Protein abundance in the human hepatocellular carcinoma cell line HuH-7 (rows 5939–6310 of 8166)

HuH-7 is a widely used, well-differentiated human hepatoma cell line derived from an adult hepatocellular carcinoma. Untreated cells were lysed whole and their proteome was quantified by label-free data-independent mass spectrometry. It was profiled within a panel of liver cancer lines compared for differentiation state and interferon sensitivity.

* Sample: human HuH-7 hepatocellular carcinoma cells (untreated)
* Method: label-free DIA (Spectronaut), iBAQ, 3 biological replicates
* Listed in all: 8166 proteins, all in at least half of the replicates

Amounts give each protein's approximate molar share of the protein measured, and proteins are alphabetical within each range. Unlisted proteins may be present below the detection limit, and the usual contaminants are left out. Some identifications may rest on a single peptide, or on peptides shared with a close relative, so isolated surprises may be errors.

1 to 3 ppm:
* ABCA6, ATP-binding cassette sub-family A member 6
* ACAP1, Arf-GAP with coiled-coil, ANK repeat and PH domain-containing protein 1
* ACTR8, Actin-related protein 8
* ADAT3, Probable inactive tRNA-specific adenosine deaminase-like protein 3
* ADCY9, Adenylate cyclase type 9
* AFAP1, Actin filament-associated protein 1
* AFMID, Kynurenine formamidase
* AGAP3, Arf-GAP with GTPase, ANK repeat and PH domain-containing protein 3
* AGGF1, Angiogenic factor with G patch and FHA domains 1
* AGPAT3, 1-acyl-sn-glycerol-3-phosphate acyltransferase gamma
* AKTIP, AKT-interacting protein
* ALG13, UDP-N-acetylglucosamine transferase subunit ALG13
* AMD1, S-adenosylmethionine decarboxylase proenzyme
* ANKRD13A, Ankyrin repeat domain-containing protein 13A
* ANKRD13D, Ankyrin repeat domain-containing protein 13D
* ANTXR2, Anthrax toxin receptor 2
* ARB2A, Cotranscriptional regulator ARB2A
* ARF1, ADP-ribosylation factor 1
* ARHGEF11, Rho guanine nucleotide exchange factor 11
* ARHGEF35, Rho guanine nucleotide exchange factor 35
* ARL5B, ADP-ribosylation factor-like protein 5B
* ARL6, ADP-ribosylation factor-like protein 6
* ARVCF, Splicing regulator ARVCF
* ATF7, Cyclic AMP-dependent transcription factor ATF-7
* ATG2A, Autophagy-related protein 2 homolog A
* ATM, Serine-protein kinase ATM
* ATR, Serine/threonine-protein kinase ATR
* ATRN, Attractin
* AVL9, Late secretory pathway protein AVL9 homolog
* B3GNT2, N-acetyllactosaminide beta-1,3-N-acetylglucosaminyltransferase 2
* BANP, Protein BANP
* BAP1, Ubiquitin carboxyl-terminal hydrolase BAP1
* BCKDHB, 2-oxoisovalerate dehydrogenase subunit beta, mitochondrial
* BHLHA15, Class A basic helix-loop-helix protein 15
* BICD1, Protein bicaudal D homolog 1
* BLTP3A, Bridge-like lipid transfer protein family member 3A
* BMI1, Polycomb complex protein BMI-1
* BRD1, Bromodomain-containing protein 1
* C19orf12, Protein C19orf12
* C1GALT1C1, C1GALT1-specific chaperone 1
* C2, Complement C2
* CAPN5, Calpain-5
* CARD10, Caspase recruitment domain-containing protein 10
* CCNT2, Cyclin-T2
* CCNY, Cyclin-Y
* CDC7, Cell division cycle 7-related protein kinase
* CDK5RAP2, CDK5 regulatory subunit-associated protein 2
* CEBPB, CCAAT/enhancer-binding protein beta
* CENPC, Centromere protein C
* CENPK, Centromere protein K
* CENPQ, Centromere protein Q
* CENPU, Centromere protein U
* CERS5, Ceramide synthase 5
* CFAP36, Cilia- and flagella-associated protein 36
* CFAP47, Cilia- and flagella-associated protein 47
* CFI, Complement factor I
* CHPF, Chondroitin sulfate synthase 2
* CHST14, Carbohydrate sulfotransferase 14
* CLCN7, H(+)/Cl(-) exchange transporter 7
* CMC4, Cx9C motif-containing protein 4
* CMTM3, CKLF-like MARVEL transmembrane domain-containing protein 3
* CNOT6L, CCR4-NOT transcription complex subunit 6-like
* COCH, Cochlin
* COL12A1, Collagen alpha-1(XII) chain
* COL1A2, Collagen alpha-2(I) chain
* COL5A1, Collagen alpha-1(V) chain
* COL6A1, Collagen alpha-1(VI) chain
* COL6A2, Collagen alpha-2(VI) chain
* COQ3, Ubiquinone biosynthesis O-methyltransferase, mitochondrial
* COX16, Cytochrome c oxidase assembly protein COX16 homolog, mitochondrial
* CPNE2, Copine-2
* CRACD, Capping protein-inhibiting regulator of actin dynamics
* CRCP, DNA-directed RNA polymerase III subunit RPC9
* CREG2, Protein CREG2
* CROCC, Rootletin
* CRYL1, Lambda-crystallin homolog
* CTDNEP1, CTD nuclear envelope phosphatase 1
* CTHRC1, Collagen triple helix repeat-containing protein 1
* CTSF, Cathepsin F
* CYP24A1, 1,25-dihydroxyvitamin D(3) 24-hydroxylase, mitochondrial
* DAGLB, Diacylglycerol lipase-beta
* DCAF5, DDB1- and CUL4-associated factor 5
* DDX19B, ATP-dependent RNA helicase DDX19B
* DGKA, Diacylglycerol kinase alpha
* DHX57, Putative ATP-dependent RNA helicase DHX57
* DMWD, Dystrophia myotonica WD repeat-containing protein
* DNAJB5, DnaJ homolog subfamily B member 5
* DNAJB9, DnaJ homolog subfamily B member 9
* DNMBP, Dynamin-binding protein
* DNMT3B, DNA (cytosine-5)-methyltransferase 3B
* DPAGT1, UDP-N-acetylglucosamine--dolichyl-phosphate N-acetylglucosaminephosphotransferase
* DPCD, Protein DPCD
* DPP8, Dipeptidyl peptidase 8
* DPYD, Dihydropyrimidine dehydrogenase [NADP(+)]
* DTNBP1, Dysbindin
* DYNC2I2, Cytoplasmic dynein 2 intermediate chain 2
* EFCAB14, EF-hand calcium-binding domain-containing protein 14
* EFR3A, Protein EFR3 homolog A
* ENDOD1, Endonuclease domain-containing 1 protein
* ENPP4, Bis(5'-adenosyl)-triphosphatase ENPP4
* ENTR1, Endosome-associated-trafficking regulator 1
* EPM2AIP1, EPM2A-interacting protein 1
* EPN3, Epsin-3
* ERI3, ERI1 exoribonuclease 3
* ESCO2, N-acetyltransferase ESCO2
* F13A1, Coagulation factor XIII A chain
* FADS3, Fatty acid desaturase 3
* FAM168A, Protein FAM168A
* FAM234A, Protein FAM234A
* FAM3A, Protein FAM3A
* FAM50B, Protein FAM50B
* FAM76B, Protein FAM76B
* FAT1, Protocadherin Fat 1
* FBXL6, F-box/LRR-repeat protein 6
* FBXW11, F-box/WD repeat-containing protein 11
* FCSK, L-fucose kinase
* FIGN, Fidgetin
* FLYWCH1, FLYWCH-type zinc finger-containing protein 1
* FOCAD, Focadhesin
* GABPB1, GA-binding protein subunit beta-1
* GDE1, Glycerophosphodiester phosphodiesterase 1
* GGT7, Glutathione hydrolase 7
* GORAB, RAB6-interacting golgin
* GORASP1, Golgi reassembly-stacking protein 1
* GPBP1, Vasculin
* GTF2H1, General transcription factor IIH subunit 1
* HEATR5B, HEAT repeat-containing protein 5B
* HEG1, Protein HEG homolog 1
* HELZ2, 3'-5' exoribonuclease HELZ2
* HGSNAT, Heparan-alpha-glucosaminide N-acetyltransferase
* HS6ST2, Heparan-sulfate 6-O-sulfotransferase 2
* HTRA3, Serine protease HTRA3
* IBTK, Inhibitor of Bruton tyrosine kinase
* IFI30, Gamma-interferon-inducible lysosomal thiol reductase
* IFNGR1, Interferon gamma receptor 1
* IFRD2, Interferon-related developmental regulator 2
* INPP4A, Inositol polyphosphate-4-phosphatase type I A
* INPP5K, Inositol polyphosphate 5-phosphatase K
* INTS4, Integrator complex subunit 4
* IP6K1, Inositol hexakisphosphate kinase 1
* IPO11, Importin-11
* IRAK1, Interleukin-1 receptor-associated kinase 1
* IRAK4, Interleukin-1 receptor-associated kinase 4
* JADE3, Protein Jade-3
* KAT8, Histone acetyltransferase KAT8
* KCTD1, BTB/POZ domain-containing protein KCTD1
* KCTD15, BTB/POZ domain-containing protein KCTD15
* KDM4A, Lysine-specific demethylase 4A
* KIDINS220, Kinase D-interacting substrate of 220 kDa
* KIF14, Kinesin-like protein KIF14
* KIRREL3-AS3, Putative uncharacterized protein KIRREL3-AS3
* KLHL18, Kelch-like protein 18
* KLHL22, Kelch-like protein 22
* KLHL7, Kelch-like protein 7
* KLHL9, Kelch-like protein 9
* KMT2B, Histone-lysine N-methyltransferase 2B
* KNTC1, Kinetochore-associated protein 1
* LAPTM4B, Lysosomal-associated transmembrane protein 4B
* LENG8, Leukocyte receptor cluster member 8
* LIG4, DNA ligase 4
* LPCAT1, Lysophosphatidylcholine acyltransferase 1
* LRP5, Low-density lipoprotein receptor-related protein 5
* LRR1, Leucine-rich repeat protein 1
* LRRK1, Leucine-rich repeat serine/threonine-protein kinase 1
* MAN2B2, Epididymis-specific alpha-mannosidase
* MANEA, Glycoprotein endo-alpha-1,2-mannosidase
* MAP3K11, Mitogen-activated protein kinase kinase kinase 11
* MAP3K2, Mitogen-activated protein kinase kinase kinase 2
* MAPK7, Mitogen-activated protein kinase 7
* MAPKAPK3, MAP kinase-activated protein kinase 3
* MAPT, Microtubule-associated protein tau
* MCM3AP, Germinal-center associated nuclear protein
* MDFIC, MyoD family inhibitor domain-containing protein
* MED12, Mediator of RNA polymerase II transcription subunit 12
* MED14, Mediator of RNA polymerase II transcription subunit 14
* MED23, Mediator of RNA polymerase II transcription subunit 23
* MED28, Mediator of RNA polymerase II transcription subunit 28
* MELK, Maternal embryonic leucine zipper kinase
* MEN1, Menin
* METTL2A, tRNA N(3)-cytidine methyltransferase METTL2A
* METTL2B, tRNA N(3)-cytidine methyltransferase METTL2B
* METTL8, tRNA N(3)-cytidine methyltransferase METTL8, mitochondrial
* MGAT5, Alpha-1,6-mannosylglycoprotein 6-beta-N-acetylglucosaminyltransferase A
* MINK1, Misshapen-like kinase 1
* MT-CO3, Cytochrome c oxidase subunit 3
* MTCL1, Microtubule cross-linking factor 1
* MTG2, Mitochondrial ribosome-associated GTPase 2
* MUC13, Mucin-13
* MYO1F, Unconventional myosin-If
* MZT2A, Mitotic-spindle organizing protein 2A
* NAA80, N-alpha-acetyltransferase 80
* NCAPH2, Condensin-2 complex subunit H2
* NCOA4, Nuclear receptor coactivator 4
* NDFIP2, NEDD4 family-interacting protein 2
* NDST1, Bifunctional heparan sulfate N-deacetylase/N-sulfotransferase 1
* NECTIN3, Nectin-3
* NEK6, Serine/threonine-protein kinase Nek6
* NEPRO, Nucleolus and neural progenitor protein
* NINJ1, Ninjurin-1
* NLRX1, NLR family member X1
* NOL3, Nucleolar protein 3
* NSMCE4A, Non-structural maintenance of chromosomes element 4 homolog A
* NTS, Neurotensin/neuromedin N
* NUMBL, Numb-like protein
* NXN, Nucleoredoxin
* OAS3, 2'-5'-oligoadenylate synthase 3
* OLFML3, Olfactomedin-like protein 3
* OSBPL5, Oxysterol-binding protein-related protein 5
* OXR1, Oxidation resistance protein 1
* P2RX4, P2X purinoceptor 4
* PAAT, ATPase PAAT
* PAPOLG, Poly(A) polymerase gamma
* PARG, Poly(ADP-ribose) glycohydrolase
* PARP4, Protein mono-ADP-ribosyltransferase PARP4
* PARP9, Protein mono-ADP-ribosyltransferase PARP9
* PATZ1, POZ-, AT hook-, and zinc finger-containing protein 1
* PCDH7, Protocadherin-7
* PCSK6, Proprotein convertase subtilisin/kexin type 6
* PDE8A, High affinity cAMP-specific and IBMX-insensitive 3',5'-cyclic phosphodiesterase 8A
* PDK2, [Pyruvate dehydrogenase (acetyl-transferring)] kinase isozyme 2, mitochondrial
* PDP1, [Pyruvate dehydrogenase [acetyl-transferring]]-phosphatase 1, mitochondrial
* PET117, Protein PET117 homolog, mitochondrial
* PEX11B, Peroxisomal membrane protein 11B
* PHACTR2, Phosphatase and actin regulator 2
* PHF10, PHD finger protein 10
* PIAS2, E3 SUMO-protein ligase PIAS2
* PIGG, GPI ethanolamine phosphate transferase 2, catalytic subunit
* PJA2, E3 ubiquitin-protein ligase Praja-2
* PKN1, Serine/threonine-protein kinase N1
* PLEKHA3, Pleckstrin homology domain-containing family A member 3
* PLSCR1, Phospholipid scramblase 1
* PLSCR3, Phospholipid scramblase 3
* PMS1, PMS1 protein homolog 1
* PNPLA2, Patatin-like phospholipase domain-containing protein 2
* POLE, DNA polymerase epsilon catalytic subunit A
* POLR3E, DNA-directed RNA polymerase III subunit RPC5
* POMGNT1, Protein O-linked-mannose beta-1,2-N-acetylglucosaminyltransferase 1
* POU6F1, POU domain, class 6, transcription factor 1
* PPP2R2D, Serine/threonine-protein phosphatase 2A 55 kDa regulatory subunit B delta isoform
* PRKACB, cAMP-dependent protein kinase catalytic subunit beta
* PRXL2C, Peroxiredoxin-like 2C
* PTEN, Phosphatidylinositol 3,4,5-trisphosphate 3-phosphatase and dual-specificity protein phosphatase PTEN
* PTGR3, Prostaglandin reductase 3
* RBKS, Ribokinase
* RBMXL1, RNA binding motif protein, X-linked-like-1
* RC3H1, Roquin-1
* RELB, Transcription factor RelB
* RERE, Arginine-glutamic acid dipeptide repeats protein
* RFTN1, Raftlin
* RILPL1, RILP-like protein 1
* RIOK3, Serine/threonine-protein kinase RIO3
* RIOX1, Ribosomal oxygenase 1
* RMI1, RecQ-mediated genome instability protein 1
* RNF185, E3 ubiquitin-protein ligase RNF185
* RP9, Retinitis pigmentosa 9 protein
* RPP14, Ribonuclease P protein subunit p14
* RXRB, Retinoic acid receptor RXR-beta
* SAC3D1, SAC3 domain-containing protein 1
* SAMD4B, Protein Smaug homolog 2
* SARAF, Store-operated calcium entry-associated regulatory factor
* SASS6, Spindle assembly abnormal protein 6 homolog
* SCARF2, Scavenger receptor class F member 2
* SDHAF3, Succinate dehydrogenase assembly factor 3, mitochondrial
* SDHD, Succinate dehydrogenase [ubiquinone] cytochrome b small subunit, mitochondrial
* SEC22A, Vesicle-trafficking protein SEC22a
* SEL1L3, Protein sel-1 homolog 3
* SEMA4C, Semaphorin-4C
* SENP2, Sentrin-specific protease 2
* SESN2, Sestrin-2
* SETMAR, Histone-lysine N-methyltransferase SETMAR
* SGCE, Epsilon-sarcoglycan
* SH3RF1, E3 ubiquitin-protein ligase SH3RF1
* SH3TC1, SH3 domain and tetratricopeptide repeat-containing protein 1
* SHANK2, SH3 and multiple ankyrin repeat domains protein 2
* SHB, SH2 domain-containing adapter protein B
* SIK3, Serine/threonine-protein kinase SIK3
* SKA2, Spindle and kinetochore-associated protein 2
* SLC25A19, Mitochondrial thiamine pyrophosphate carrier
* SLC25A42, Mitochondrial coenzyme A transporter SLC25A42
* SLC39A10, Zinc transporter ZIP10
* SLIT1, Slit homolog 1 protein
* SMIM26, Small integral membrane protein 26
* SNTA1, Alpha-1-syntrophin
* SNX30, Sorting nexin-30
* SPEN, Msx2-interacting protein
* SPINDOC, Spindlin interactor and repressor of chromatin-binding protein
* SPTLC2, Serine palmitoyltransferase 2
* SSBP2, Single-stranded DNA-binding protein 2
* STAT5B, Signal transducer and activator of transcription 5B
* STAT6, Signal transducer and activator of transcription 6
* STIM2, Stromal interaction molecule 2
* STK39, STE20/SPS1-related proline-alanine-rich protein kinase
* SUGCT, Succinyl-CoA:glutarate CoA-transferase
* SULF2, Extracellular sulfatase Sulf-2
* SYNE1, Nesprin-1
* SYNE3, Nesprin-3
* SYVN1, E3 ubiquitin-protein ligase synoviolin
* TACC2, Transforming acidic coiled-coil-containing protein 2
* TAF2, Transcription initiation factor TFIID subunit 2
* TAOK2, Serine/threonine-protein kinase TAO2
* TASOR2, Protein TASOR 2
* TBC1D8B, TBC1 domain family member 8B
* TBX3, T-box transcription factor TBX3
* TCF20, Transcription factor 20
* TCIRG1, V-type proton ATPase 116 kDa subunit a 3
* TEX2, Testis-expressed protein 2
* TGS1, Trimethylguanosine synthase
* THADA, tRNA (32-2'-O)-methyltransferase regulator THADA
* TIMELESS, Protein timeless homolog
* TIMM17A, Mitochondrial import inner membrane translocase subunit Tim17-A
* TIPIN, TIMELESS-interacting protein
* TLE3, Transducin-like enhancer protein 3
* TM7SF2, Delta(14)-sterol reductase TM7SF2
* TMCO3, Transmembrane and coiled-coil domain-containing protein 3
* TMEM131, Transmembrane protein 131
* TMEM132A, Transmembrane protein 132A
* TMPRSS9, Transmembrane protease serine 9
* TMUB2, Transmembrane and ubiquitin-like domain-containing protein 2
* TNFAIP2, Tumor necrosis factor alpha-induced protein 2
* TNFAIP8L1, Tumor necrosis factor alpha-induced protein 8-like protein 1
* TOP1MT, DNA topoisomerase I, mitochondrial
* TOP3B, DNA topoisomerase 3-beta-1
* TOPBP1, DNA topoisomerase 2-binding protein 1
* TPCN1, Two pore channel protein 1
* TPGS1, Tubulin polyglutamylase complex subunit 1
* TRAPPC13, Trafficking protein particle complex subunit 13
* TRIM14, Tripartite motif-containing protein 14
* TRIM16, Tripartite motif-containing protein 16
* TRIO, Triple functional domain protein
* TRNAU1AP, tRNA selenocysteine 1-associated protein 1
* TRO, Trophinin
* TRPC4AP, Short transient receptor potential channel 4-associated protein
* TSPAN13, Tetraspanin-13
* TTC19, Tetratricopeptide repeat protein 19, mitochondrial
* TTPAL, Alpha-tocopherol transfer protein-like
* TUBE1, Tubulin epsilon chain
* TXNDC11, Thioredoxin domain-containing protein 11
* TXNDC15, Thioredoxin domain-containing protein 15
* TXNL4B, Thioredoxin-like protein 4B
* UBR3, E3 ubiquitin-protein ligase UBR3
* UBXN2A, UBX domain-containing protein 2A
* UBXN8, UBX domain-containing protein 8
* UGCG, Ceramide glucosyltransferase
* UIMC1, BRCA1-A complex subunit RAP80
* UPF3A, Regulator of nonsense transcripts 3A
* UPP1, Uridine phosphorylase 1
* UQCC4, Ubiquinol-cytochrome c reductase complex assembly factor 4
* USH1C, Harmonin
* USP25, Ubiquitin carboxyl-terminal hydrolase 25
* USP32, Ubiquitin carboxyl-terminal hydrolase 32
* VARS2, Valine--tRNA ligase, mitochondrial
* VPS35L, VPS35 endosomal protein-sorting factor-like
* VPS37B, Vacuolar protein sorting-associated protein 37B
* VPS39, Vam6/Vps39-like protein
* VPS41, Vacuolar protein sorting-associated protein 41 homolog
* WDR59, GATOR2 complex protein WDR59
* WDR76, WD repeat-containing protein 76
* WEE1, Wee1-like protein kinase
* WWP2, NEDD4-like E3 ubiquitin-protein ligase WWP2
* ZCCHC17, Zinc finger CCHC domain-containing protein 17
* ZFP91, E3 ubiquitin-protein ligase ZFP91
* ZFPM1, Zinc finger protein ZFPM1
* ZFYVE19, Abscission/NoCut checkpoint regulator
* ZNF143, Zinc finger protein 143
* ZNF34, Zinc finger protein 34
* ZNF362, Zinc finger protein 362
* ZNF384, Zinc finger protein 384
* ZNF516, Zinc finger protein 516
* ZNF668, Zinc finger protein 668
* ZNF670, Zinc finger protein 670
* ZNF768, Zinc finger protein 768
* ZYG11B, Protein zyg-11 homolog B